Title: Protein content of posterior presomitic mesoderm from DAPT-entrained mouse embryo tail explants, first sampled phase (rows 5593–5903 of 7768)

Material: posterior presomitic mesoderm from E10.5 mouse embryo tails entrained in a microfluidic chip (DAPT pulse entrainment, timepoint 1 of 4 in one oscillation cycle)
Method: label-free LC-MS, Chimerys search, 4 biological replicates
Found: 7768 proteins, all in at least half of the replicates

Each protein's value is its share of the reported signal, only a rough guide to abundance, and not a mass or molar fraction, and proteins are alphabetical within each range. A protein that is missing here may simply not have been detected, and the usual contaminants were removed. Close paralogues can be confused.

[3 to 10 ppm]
gene	protein_id
0610009B22Rik	Q8R3W2
5031439G07Rik	B1APX2
8030462N17Rik	Q0VAW6
A1bg	Q19LI2
Aagab	Q8R2R3
Aamdc	D3YZD8
Abcb10	Q9JI39
Abcb6	Q9DC29
Abcg2	A0A0R4J0B6
Acy3	Q91XE4
Adam9	A0A140LHU0
Agpat5	Q3TDP3
AK157302	I3ITR1
Amfr	Q3U007
Ankrd49	Q8VE42
Ap3s2	Q8BNE3
Arhgef10	Q3UGZ6
Arl6ip6	B2RXU3
Armh3	Q6PD19
Arrb1	J3QNU6
Atg2a	Q6P4T0
Aup1	Q3U3K9
B4galt1	P15535
Bin2	S4R270
Birc5	O70201
Blnk	Q9QUN3
Bloc1s1	O55102
Bmpr2	O35607
Brip1os	Q6NXM5
Brpf3	B2KF05
Btbd2	E9PUS2
Btd	A0A0R4J131
Ccdc127	Q3TC33
Ccm2	Q8K2Y9
Ccnl1	Q52KE7
Ccnl2	Q9JJA7
Cdc42bpg	Q80UW5
Cdc42ep5	Q9Z0X0
Cdk10	Q3UMM4
Cdk8	Q8R3L8
Cds2	Q99L43
Cenpu	Q149H7
Cep350	E9Q309
Cep63	U5KVR9
Cers6	H3BL08
Cir1	Q9DA19
Cited1	Q3UGA1
Cldn3	Q545A5
Cmc1	Q9CVE7
Cnep1r1	Q3UJ81
Cnot6	Q8K3P5
Coa5	Q99M07
Col15a1	O35206
Col1a2	Q3TU64
Coprs	Q9CQ13
Coq9	Q8K1Z0
Cox15	Q8BJ03
Cox4i2	Q91W29
Csnk1g1	A0A0U1RP94
Dcxr	Q91X52
Dennd2a	Q8C4S8
Dhcr7	A0A140LIT2
Diaph3	Q5DTM7
Dmac1	Q9CQ00
Dmxl2	B0V2P5
Dnajb2	Q9QYI5
Dnajc25	A2ALW5
Dok1	P97465
Dpp7	Q9ET22
Dtd1	Q9DD18
Dvl3	E9Q967
Dync2li1	Q8K0T2
Ece1	Q4PZA2
Eif4ebp1	Q60876
Ercc5	E9QM61
Ext2	Q3UDB5
Fah	P35505
Fahd1	Q8R0F8
Fam117b	Q3U3E2
Fam172a	Q6PFX1
Fam20b	Q8VCS3
Fam83d	Q9D7I8
Fam98c	E9PYD1
Fbxo45	Q8K3B1
Fgd6	Q69ZL1
Fgf17	Q0VF19
Fhdc1	Q3ULZ2
Fignl2	J3QK54
Firrm	Q3TQQ9
Fndc3b	A0A0R4J0H8
Foxb1	Q64732
Foxp1	H3BLF2
Fut8	Q9WTS2
Fyn	P39688
Galm	Q3TSZ4
Gas1	A0A0R4J0T7
Glt8d1	Q6NSU3
Gmnn	O88513
Gnpda2	Q9CRC9
Golph3l	H3BJ07
Gorasp1	Q3TCN5
Gpatch11	A0A0R4J215
Gpbp1	Q6NXH3
Greb1l	B9EJV3
Gstz1	Q9WVL0
Guf1	Q8C3X4
Hacl1	Q9QXE0
Hdac4	Q6NZM9
Hic2	Q9JLZ6
Hoxd11	A2ASM7
Hscb	A0A0R4J0T0
Hsd17b7	Q8C5N9
Hsf1	A0A075F6C2
Hus1	Q8BQY8
Hyal2	Q3UZE4
Ibtk	Q6ZPR6
Ighmbp2	A0A0B4J1E3
Ing1	Q9QXV3
Ing5	Q9D8Y8
Ints6l	Q8BND4
Irf6	P97431
Islr	Q6GU68
Itprip	Q3TNL8
Jam3	Q9D8B7
Jmjd7	P0C872
Kansl1	Q80TG1
Kdelr1	Q99JH8
Kdm4a	Q8BW72
Kdm6b	Q5NCY0
Kdsr	Q6GV12
Kif18b	Q6PFD6
Kng1	A0A0R4J038
Knl1	Q66JQ7
Ldah	Q8BVA5
Ldlrap1	Q8C142
Lfng	B2RRW2
Lias	Q8CCZ4
Lmf2	Q8C3X8
Lrba	E9Q3Y4
Lrig1	P70193
Lrig3	Q6P1C6
Lrrc1	Q571M3
Lrrc42	Q8R2U7
Map3k11	Q80XI6
Mapk8ip3	K3W4S4
Mark1	Q14DQ3
Mb21d2	D3Z742
Mbp	P04370
Mcam	Q8R2Y2
Mea1	Q64327
Med18	Q9CZ82
Mfsd10	Q9D2V8
Mical3	Q8CJ19
Micu2	Q8CD10
Mid1	O70583
mKIAA0038	Q80U88
Mmaa	Q8C7H1
Mnt	O08789
Mocs2	F6ZGI7
Mrm3	Q5ND52
Mrpl51	Q9CPY1
Msrb3	Q8BU85
Mt1	P02802
Mtif3	Q9CZD5
Mtmr14	Q8VEL2
Mtmr6	Q8VE11
Mtpap	Q9D0D3
Mtrf1l	Q8BJU9
Mtss1	Q6ZQB7
Mvb12a	Q78HU3
Myadm	Q0VE46
Naglu	O54752
Ndrg1	B7ZWC0
Nek3	Q9R0A5
Nek6	Q9ES70
Nfkb2	Q4U105
Nfrkb	Q6PIJ4
Ngrn	Q99KS2
Nhsl1	A0A140LIZ7
Nol4l	Q3UH85
Nqo2	Q9CVF5
Nt5dc1	Q8C5P5
Ociad2	Q9D8W7
Odr4	Q4PJX1
Ogfod1	Q3U0K8
Osbpl8	B9EJ86
Otulin	Q3UCV8
P3h3	Q8CG70
Paat	Q9D2Q3
Paip2	Q3TJ84
Pank1	Q8K4K6
Papolg	Q6PCL9
Pbx1	P41778
Pcbp3	P57722
Pcnx3	Q8VI59
Pcsk9	Q80W65
Pdf	S4R2K0
Pdlim3	O70209
Pex13	Q9D0K1
Pex7	P97865
Phactr2	Q91VK6
Phaf1	Q922R1
Phf12	Q3U2C9
Phkb	Q7TSH2
Pigu	Q3TAA8
Pik3ca	P42337
Pja1	O55176
Pla2g15	Q8VEB4
Pnkd	A0A0R4J1J1
Pnpla6	Q3TRM4
Pnpla8	Q8K1N1
Polr3h	Q3U7U0
Polrmt	Q3U3J3
Ppp2r5a	Q3ULN8
Prdm15	E9Q8T2
Prodh	Q9WU79
Prorp	Q8JZY4
Ptdss2	Q9Z1X2
Ptgr2	Q8VDQ1
Ptprd	Q64487
Pwwp2a	Q69Z61
Q91WD4	Q91WD4
R3hdm1	E9Q9Q2
Rab12	A2CG35
Rab3a	P63011
Rabac1	Q9Z0S9
Rabepk	Q8VCH5
Rad17	Q3UYY2
Rad9a	Q9Z0F6
Rapgef1	Q3UHC1
Rcc1l	Q548B0
Rftn2	Q8CHX7
Rhoc	Q62159
Rimoc1	Q8BR90
Rps6kb2	Q9Z1M4
Rpusd3	Q14AI6
Rtl8b	Q9D1F0
Secisbp2	Q3U1C4
Selenot	P62342
Sema6a	D3YWM8
Sh3bgrl2	A0A087WS96
Slc35a1	Q61420
Slc38a1	Q8K2P7
Slc44a1	A2AMH4
Slc44a2	Q8BY89
Smcr8	Q3UMB5
Smg5	Q6ZPY2
Smim12	Q78RX3
Smtn	D3Z3Q3
Snai1	Q4FK48
Snap29	Q9ERB0
Spint1	Q9D3K4
Sppl2a	Q9JJF9
St14	Q543E3
Stat5b	P42232
Stim2	B2RQE3
Ston1	Q8CDJ8
Supt3	Q8BVY4
Supt7l	Q3UMC6
Tada1	Q99LM9
Taf2	B9EJX5
Tatdn2	Q571H2
Tceal9	Q9DD24
Tcf7l1	A1A549
Thap12	Q9CUX1
Timp3	P39876
Tjp3	Q3UZ47
Tm9sf1	Q9DBU0
Tmem186	Q9CR76
Tmem230	Q8CIB6
Tmem245	D3YWD3
Tmem254	P0DN89
Tmt1a	Q1XG79
Tnfaip8	D3Z325
Tnfrsf19	Q9JLL3
Tor1a	Q3TV62
Tor2a	Q8R1J9
Tppp3	Q9CRB6
Trappc6b	Q9D289
Tsen54	Q8C2A2
Ttc14	Q9CSP9
Ttc28	Q80XJ3
Ttc33	Q9D6K7
Tubgcp6	G5E8P0
Txndc15	Q6P6J9
Ube2d3	A0A0G2JGL0
Ubxn2b	Q0KL01
Uimc1	A0A0R4J073
Unc5b	Q3TYW6
Upf3a	Q3ULJ3
Uprt	B1AVZ0
Usp40	Q8BWR4
Uvrag	Q8BXW8
Vamp4	O70480
Vars2	Q3U2A8
Vcpkmt	Q8C436
Vps37c	Q8R105
Wdr91	Q7TMQ7
Wipf1	Q8K1I7
Zdhhc5	Q8VDZ4
Zfand3	Q497H0
Zfp280b	Q3TZW5
Zfp36l2	P23949
Zfp383	A0A087WRR7
Zfp442	A2AQA0
Zfp60	Q8CEA3
Zfyve16	Q80U44
Zfyve9	A2A8R0
Znf260	Q62513
Znf652	Q5DU09
Zzz3	Q6KAQ7